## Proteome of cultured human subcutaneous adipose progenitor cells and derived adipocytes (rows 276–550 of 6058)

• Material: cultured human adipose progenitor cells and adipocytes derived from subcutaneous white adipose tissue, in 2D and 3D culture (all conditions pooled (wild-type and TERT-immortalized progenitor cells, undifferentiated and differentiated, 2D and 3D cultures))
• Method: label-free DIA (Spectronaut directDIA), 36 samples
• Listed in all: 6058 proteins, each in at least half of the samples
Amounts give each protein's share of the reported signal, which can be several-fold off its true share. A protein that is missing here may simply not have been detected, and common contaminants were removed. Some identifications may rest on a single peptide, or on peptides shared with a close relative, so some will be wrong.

| Gene | Amount (%) | Seen in |
| --- | --- | --- |
| SOD2 | 0.053 | 36/36 |
| MAOA | 0.053 | 36/36 |
| CCT4 | 0.053 | 36/36 |
| GFPT1 | 0.053 | 36/36 |
| UBE2L3 | 0.052 | 36/36 |
| PSMB6 | 0.052 | 36/36 |
| TMSB4X | 0.052 | 36/36 |
| COX7B | 0.052 | 36/36 |
| GLO1 | 0.051 | 36/36 |
| PHB2 | 0.051 | 36/36 |
| SSR1 | 0.051 | 36/36 |
| IDH2 | 0.051 | 36/36 |
| ECI1 | 0.05 | 36/36 |
| SMG9 | 0.05 | 35/36 |
| GSN | 0.05 | 36/36 |
| PRKAR2B | 0.05 | 36/36 |
| RPS25 | 0.05 | 36/36 |
| HSDL2 | 0.05 | 36/36 |
| CDC42 | 0.05 | 36/36 |
| SUCLG1 | 0.049 | 36/36 |
| PDIA6 | 0.049 | 36/36 |
| SUCLG2 | 0.049 | 36/36 |
| ACTN4 | 0.049 | 36/36 |
| FERMT2 | 0.048 | 36/36 |
| HSD17B10 | 0.048 | 36/36 |
| PSMA6 | 0.048 | 36/36 |
| TRAP1 | 0.048 | 36/36 |
| PYGB | 0.048 | 36/36 |
| NID1 | 0.048 | 36/36 |
| SPTBN1 | 0.048 | 36/36 |
| PGRMC2 | 0.047 | 36/36 |
| IMMT | 0.047 | 36/36 |
| NDUFA4 | 0.047 | 36/36 |
| NUTF2 | 0.047 | 36/36 |
| SDHB | 0.047 | 36/36 |
| FLNB | 0.047 | 36/36 |
| FKBP1A | 0.047 | 36/36 |
| CYCS | 0.047 | 36/36 |
| ATP5F1C | 0.046 | 36/36 |
| NQO1 | 0.046 | 36/36 |
| RPS19 | 0.046 | 36/36 |
| ASS1 | 0.046 | 36/36 |
| H2AC21 | 0.045 | 36/36 |
| HSD17B12 | 0.045 | 36/36 |
| GNB1 | 0.045 | 36/36 |
| VAT1 | 0.045 | 36/36 |
| CMPK1 | 0.045 | 36/36 |
| HYOU1 | 0.045 | 36/36 |
| DDT | 0.045 | 36/36 |
| TMED2 | 0.045 | 36/36 |
| RPS14 | 0.045 | 36/36 |
| GOT1 | 0.045 | 36/36 |
| TRARG1 | 0.045 | 36/36 |
| UQCRB | 0.044 | 36/36 |
| YWHAG | 0.044 | 36/36 |
| YBX3 | 0.044 | 36/36 |
| TMEM43 | 0.044 | 36/36 |
| YWHAB | 0.044 | 36/36 |
| RPS3 | 0.044 | 36/36 |
| PMPCB | 0.044 | 36/36 |
| CKB | 0.044 | 36/36 |
| SLC3A2 | 0.043 | 36/36 |
| MLEC | 0.043 | 36/36 |
| EEF1G | 0.043 | 36/36 |
| RPS4X | 0.043 | 36/36 |
| ALDH3A2 | 0.043 | 36/36 |
| CRTAP | 0.043 | 36/36 |
| ACO1 | 0.043 | 36/36 |
| PA2G4 | 0.043 | 36/36 |
| FLNA | 0.042 | 36/36 |
| AARS1 | 0.042 | 36/36 |
| AFG3L2 | 0.042 | 36/36 |
| MGST1 | 0.042 | 36/36 |
| PLPBP | 0.042 | 36/36 |
| RPL19 | 0.042 | 36/36 |
| PSMA5 | 0.042 | 36/36 |
| ME2 | 0.042 | 36/36 |
| MSN | 0.042 | 36/36 |
| RPS12 | 0.042 | 36/36 |
| NIT2 | 0.042 | 36/36 |
| RAB2A | 0.042 | 36/36 |
| PRDX5 | 0.041 | 36/36 |
| CYB5A | 0.041 | 36/36 |
| PSMB1 | 0.041 | 36/36 |
| ACY1 | 0.041 | 36/36 |
| ACAT1 | 0.04 | 36/36 |
| RPL7A | 0.04 | 36/36 |
| SYPL1 | 0.04 | 36/36 |
| NDUFAB1 | 0.04 | 36/36 |
| B2M | 0.04 | 36/36 |
| ALDH1B1 | 0.04 | 36/36 |
| COX5B | 0.04 | 36/36 |
| ARF4 | 0.04 | 36/36 |
| CACNG6 | 0.04 | 35/36 |
| ATP5MJ | 0.04 | 36/36 |
| RPL5 | 0.04 | 36/36 |
| MCCC2 | 0.04 | 36/36 |
| RALB | 0.04 | 36/36 |
| ACACB | 0.04 | 36/36 |
| MESD | 0.04 | 36/36 |
| RPS11 | 0.04 | 36/36 |
| RPL14 | 0.04 | 36/36 |
| PSMA1 | 0.04 | 36/36 |
| PDHX | 0.04 | 36/36 |
| ASPH | 0.04 | 36/36 |
| NDUFA7 | 0.04 | 36/36 |
| ACOX1 | 0.04 | 36/36 |
| ALDH6A1 | 0.039 | 36/36 |
| G3BP1 | 0.039 | 36/36 |
| PRKCSH | 0.039 | 36/36 |
| SEPTIN9 | 0.039 | 36/36 |
| RPS17 | 0.039 | 36/36 |
| SCARB2 | 0.039 | 36/36 |
| BCKDHA | 0.039 | 36/36 |
| PCMT1 | 0.038 | 36/36 |
| CNIH4 | 0.038 | 35/36 |
| GDI2 | 0.038 | 36/36 |
| ATP5PB | 0.038 | 36/36 |
| ITGA7 | 0.038 | 36/36 |
| BPHL | 0.038 | 36/36 |
| VPS29 | 0.038 | 36/36 |
| CAP1 | 0.038 | 36/36 |
| PABPC1 | 0.038 | 36/36 |
| HNRNPA1 | 0.038 | 36/36 |
| NARS1 | 0.037 | 36/36 |
| RAB1A | 0.037 | 36/36 |
| HINT2 | 0.037 | 36/36 |
| CAPZA2 | 0.037 | 36/36 |
| LMNB2 | 0.037 | 36/36 |
| HK1 | 0.037 | 36/36 |
| ACSS2 | 0.037 | 36/36 |
| ACSF2 | 0.037 | 36/36 |
| RCN3 | 0.037 | 36/36 |
| TMED4 | 0.037 | 36/36 |
| LMAN2 | 0.036 | 36/36 |
| CAV2 | 0.036 | 36/36 |
| ACAT2 | 0.036 | 36/36 |
| SPCS2 | 0.036 | 36/36 |
| UQCRC2 | 0.036 | 36/36 |
| RETSAT | 0.036 | 36/36 |
| ANPEP | 0.036 | 36/36 |
| PRDM2 | 0.036 | 36/36 |
| RAC1 | 0.036 | 36/36 |
| RPL3 | 0.036 | 36/36 |
| CYC1 | 0.036 | 36/36 |
| ESYT1 | 0.036 | 36/36 |
| ACTR3 | 0.036 | 36/36 |
| CYB5R1 | 0.035 | 36/36 |
| LETM1 | 0.035 | 36/36 |
| NDUFS5 | 0.035 | 36/36 |
| CD44 | 0.035 | 36/36 |
| CCT5 | 0.035 | 36/36 |
| NDUFS2 | 0.035 | 36/36 |
| RAB5C | 0.035 | 36/36 |
| IDH3A | 0.035 | 36/36 |
| PHGDH | 0.035 | 36/36 |
| LPL | 0.035 | 36/36 |
| DCXR | 0.035 | 36/36 |
| MYL6 | 0.034 | 36/36 |
| AHNAK | 0.034 | 36/36 |
| PDHB | 0.034 | 36/36 |
| RAB7A | 0.034 | 36/36 |
| SPARC | 0.034 | 36/36 |
| ARHGDIA | 0.034 | 36/36 |
| UQCR10 | 0.034 | 36/36 |
| HNRNPK | 0.034 | 36/36 |
| IARS2 | 0.034 | 36/36 |
| TMED9 | 0.034 | 36/36 |
| CCT6A | 0.034 | 36/36 |
| SYNCRIP | 0.034 | 36/36 |
| FAH | 0.034 | 36/36 |
| H1-5 | 0.034 | 36/36 |
| GSR | 0.034 | 36/36 |
| MFAP2 | 0.033 | 36/36 |
| COX7C | 0.033 | 36/36 |
| MTMR6 | 0.033 | 36/36 |
| RPL24 | 0.033 | 36/36 |
| RAB11B | 0.033 | 36/36 |
| FDXR | 0.033 | 36/36 |
| SSBP1 | 0.033 | 36/36 |
| CD63 | 0.033 | 36/36 |
| VDAC3 | 0.033 | 36/36 |
| HLA-A | 0.033 | 36/36 |
| WDR1 | 0.033 | 36/36 |
| CCT6B | 0.033 | 36/36 |
| CANX | 0.033 | 36/36 |
| ADH5 | 0.033 | 36/36 |
| EEF1B2 | 0.032 | 36/36 |
| SNRPGP15/SNRPG | 0.032 | 35/36 |
| PCCB | 0.032 | 36/36 |
| RPLP0 | 0.032 | 36/36 |
| RPL35 | 0.032 | 36/36 |
| OLA1 | 0.032 | 36/36 |
| SHMT2 | 0.032 | 36/36 |
| CAPNS1 | 0.032 | 36/36 |
| EHD4 | 0.032 | 36/36 |
| MGST3 | 0.032 | 36/36 |
| PLIN3 | 0.032 | 36/36 |
| THRSP | 0.032 | 36/36 |
| PITRM1 | 0.032 | 36/36 |
| CNRIP1 | 0.032 | 36/36 |
| ACOT13 | 0.032 | 36/36 |
| RPL32 | 0.032 | 36/36 |
| HIBADH | 0.031 | 36/36 |
| NDUFAF2 | 0.031 | 36/36 |
| ILF3 | 0.031 | 36/36 |
| LRP1 | 0.031 | 36/36 |
| CD59 | 0.031 | 36/36 |
| PLEC | 0.031 | 36/36 |
| NDUFS6 | 0.031 | 36/36 |
| RPL9 | 0.031 | 36/36 |
| PPP2R1A | 0.031 | 36/36 |
| UGP2 | 0.031 | 36/36 |
| PSAP | 0.031 | 36/36 |
| PECR | 0.031 | 36/36 |
| STOM | 0.031 | 36/36 |
| LRPPRC | 0.031 | 36/36 |
| ECI2 | 0.03 | 36/36 |
| ECHDC1 | 0.03 | 36/36 |
| CLIC2 | 0.03 | 36/36 |
| ARL6IP5 | 0.03 | 36/36 |
| HTRA1 | 0.03 | 36/36 |
| PAFAH1B2 | 0.03 | 36/36 |
| CCT3 | 0.03 | 36/36 |
| LAMB1 | 0.03 | 36/36 |
| PSMA4 | 0.03 | 36/36 |
| NDUFA12 | 0.03 | 36/36 |
| COA3 | 0.03 | 36/36 |
| HMGN3 | 0.029 | 36/36 |
| TUBA1C | 0.029 | 36/36 |
| TST | 0.029 | 36/36 |
| CLIC4 | 0.029 | 36/36 |
| ARTN | 0.029 | 31/36 |
| LAMP2 | 0.029 | 36/36 |
| RPL22 | 0.029 | 36/36 |
| PSMB4 | 0.029 | 36/36 |
| CPT2 | 0.029 | 36/36 |
| HNRNPAB | 0.029 | 36/36 |
| PPP1CA | 0.029 | 36/36 |
| NAPA | 0.029 | 36/36 |
| ABHD14B | 0.028 | 36/36 |
| HK2 | 0.028 | 36/36 |
| SUMO2 | 0.028 | 36/36 |
| PPA2 | 0.028 | 36/36 |
| IDH3B | 0.028 | 36/36 |
| ILK | 0.028 | 36/36 |
| CRAT | 0.028 | 36/36 |
| ERP29 | 0.028 | 36/36 |
| RPL10 | 0.028 | 36/36 |
| CAND1 | 0.028 | 36/36 |
| BLVRA | 0.028 | 36/36 |
| SERBP1 | 0.028 | 36/36 |
| PEDS1-UBE2V1 | 0.028 | 36/36 |
| MACROH2A1 | 0.028 | 36/36 |
| PDXK | 0.028 | 36/36 |
| AIFM1 | 0.028 | 36/36 |
| NOMO3/NOMO2 | 0.027 | 36/36 |
| NUCB1 | 0.027 | 36/36 |
| TXNDC17 | 0.027 | 36/36 |
| NUCB2 | 0.027 | 36/36 |
| ZNF148 | 0.027 | 36/36 |
| PRKACA | 0.027 | 36/36 |
| DYNC1H1 | 0.027 | 36/36 |
| RPL31 | 0.027 | 35/36 |
| ATP6V1E1 | 0.027 | 36/36 |
| HIBCH | 0.027 | 36/36 |
| SMC3 | 0.027 | 36/36 |
| TPM3 | 0.027 | 36/36 |
| PTBP1 | 0.027 | 36/36 |
| TM9SF3 | 0.027 | 36/36 |
| ETFDH | 0.027 | 36/36 |
| DARS1 | 0.027 | 36/36 |
| COQ9 | 0.026 | 36/36 |
| RPSA | 0.026 | 36/36 |
| TXN2 | 0.026 | 36/36 |